## Fam219a, Protein FAM219A in Mus musculus

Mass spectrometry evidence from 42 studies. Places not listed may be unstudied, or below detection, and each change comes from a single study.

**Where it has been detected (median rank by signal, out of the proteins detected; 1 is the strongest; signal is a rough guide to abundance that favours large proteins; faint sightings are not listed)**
• spinal cord stem cell cultures — no. 3400 of 7700 (1 study)
• hypothalamus — no. 3200 of 6700 (4 studies, 1900 to 4200)
• cerebellum — no. 3400 of 7000 (2 studies, 2100 to 4700)
• cortical neurons — no. 3200 of 6000 (1 study)
• lung — no. 4500 of 9400 (2 studies, 3100 to 5800)
• peritoneal macrophages — no. 3800 of 6800 (1 study)
• cortex — no. 3800 of 6700 (1 study)
• cerebral cortex — no. 4100 of 7000 (5 studies, 3100 to 5800)
• mast cells — no. 4100 of 6600 (1 study)
• brain — no. 4500 of 7200 (6 studies, 2400 to 6600)
• gonadal white adipocytes — no. 4700 of 7600 (1 study)
• hippocampus — no. 4400 of 6800 (7 studies, 1400 to 5400)
• forebrain — no. 4900 of 7600 (1 study)
• IMG microglial cells — no. 4900 of 7300 (1 study)
• retina — no. 5100 of 7700 (1 study)
• thalamus — no. 5700 of 8800 (1 study)
• bone marrow-derived macrophages — no. 5400 of 7800 (1 study)
• BV-2 cells — no. 5500 of 8100 (1 study)

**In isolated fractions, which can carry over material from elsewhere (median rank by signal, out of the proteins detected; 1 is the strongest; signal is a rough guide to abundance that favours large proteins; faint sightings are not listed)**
• bone marrow, membranes — no. 2200 of 8500 (1 study)

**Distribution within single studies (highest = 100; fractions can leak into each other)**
• brain 100, kidney 15, liver 15

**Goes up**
• medium from Atg7 knockout adipocytes vs medium from wild type adipocytes, both on high-fat diet, in medium conditioned for 24 h by gonadal white adipose tissue adipocytes from high-fat-diet-fed mice: 2.2x (n=4)
• IgE and IL-4 vs untreated, in cultured primary mouse mast cells: 1.8x (n=4)
• Psmb7 knockout vs ROSA control knockout, untreated, in RAW264.7-Dox-Cas9 mouse macrophage cells with Cas9 induced by doxycycline: 4.5x (n=3)
• Psmb7 knockout vs ROSA control knockout, both stimulated with LPS, in RAW264.7-Dox-Cas9 mouse macrophage cells with Cas9 induced by doxycycline: 2.6x (n=3)

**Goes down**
• 5 uM corticosterone (24 h) vs medium control, in mouse brain endothelial bEnd.3 cells: 2x (n=5)
• 24 h 2D culture of primary hepatocytes vs whole liver, in primary hepatocytes isolated from liver of adult male C57BL/6NTac mice and 2D-cultured vs liver of adult male C57BL/6NTac mice: quantified only in Liver (n=8)

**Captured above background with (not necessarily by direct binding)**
• TGOLN BioID pull-down vs luciferase BioID control, in BioID streptavidin pull-downs from cultured mouse cortical neurons: 2.5x (n=3)

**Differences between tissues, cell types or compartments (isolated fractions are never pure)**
• kidney vs brain, in Mus musculus: 6.7x lower (n=2)
• liver vs brain, in Mus musculus: 6.7x lower (n=2)

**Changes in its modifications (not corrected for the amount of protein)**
• S69 phosphorylation (Q9D772): pilocarpine-induced status epilepticus vs mock treatment, both 4 h after, diazepam given to both, in hippocampus of adult male C57BL/6N mice: 1.8x lower (n=4)
• S70 phosphorylation (Q9D772): pilocarpine-induced status epilepticus vs mock treatment, both 4 h after, diazepam given to both, in hippocampus of adult male C57BL/6N mice: 1.7x lower (n=4)
• S87 phosphorylation (Q9D772): 32 °C vs 37 °C, both in 350 mOsm/l medium, in quiescent primary lung fibroblasts from mice, grown to confluence in culture: 1.3x higher (n=2)